# ucr-2.2 (Ubiquinol-Cytochrome c oxidoReductase complex) in Caenorhabditis elegans

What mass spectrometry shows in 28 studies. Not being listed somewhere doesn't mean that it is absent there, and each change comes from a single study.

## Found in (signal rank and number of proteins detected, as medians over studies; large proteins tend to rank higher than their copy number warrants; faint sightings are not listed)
  adult worm	#160 of 2100 (1 study)
  larva	#420 of 3300 (1 study)
  intestine	#350 of 2100 (1 study)
  dauer larva	#460 of 3100 (1 study)
  whole animal	#580 of 4700 (4 studies, 420 to 840)
  whole organism	#560 of 4100 (6 studies, 310 to 870)
  whole body	#600 of 4700 (7 studies, 210 to 880)
  L4 larva	#430 of 1700 (1 study)
  young adult	#640 of 3000 (4 studies, 570 to 710)
  whole worm	#650 of 1400 (1 study)
  gonad	#1500 of 2700 (1 study)

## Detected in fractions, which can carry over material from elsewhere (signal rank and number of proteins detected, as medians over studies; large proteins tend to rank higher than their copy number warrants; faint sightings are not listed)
  whole animal, polysomes	#140 of 2900 (1 study)
  whole animal, insoluble fraction	#310 of 3900 (1 study)
  whole-animal lysate, insoluble fraction	#340 of 2700 (1 study)
  whole-animal lysate, soluble fraction	#950 of 4000 (1 study)

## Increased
  whole adult C. elegans worms; daf-2(e1370) vs wild type, both at day 15 of adulthood: 2.1× (n=4)

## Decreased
  single whole adult Caenorhabditis elegans worms; adult day 10 vs adult day 1: 1.5× (n=10)
  single whole adult Caenorhabditis elegans worms; adult day 10 vs adult day 5: 1.5× (n=10)
  soluble fraction of lysate from non-synchronized hsp-17 deletion Caenorhabditis elegans heated at 37 °C; added Sip1 vs no added chaperone: 1.6× (n=4)
  whole adult C. elegans worms; day 15 vs day 1 of adulthood, wild type: 2.6× (n=4)

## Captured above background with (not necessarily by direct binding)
  immunoprecipitates from wild-type Caenorhabditis elegans at day 5 of adulthood; anti-Lys48-linked polyubiquitin IP vs anti-FLAG control IP: 8.6× (n=3)

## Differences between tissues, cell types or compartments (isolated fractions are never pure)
  Caenorhabditis elegans; gonad vs intestine, single-worm tissue: 36× lower (n=6)
  Caenorhabditis elegans; gonad vs intestine, tissue pooled from five worms: 26× lower (n=4)
  Caenorhabditis elegans; gonad vs intestine: 38× lower (n=3)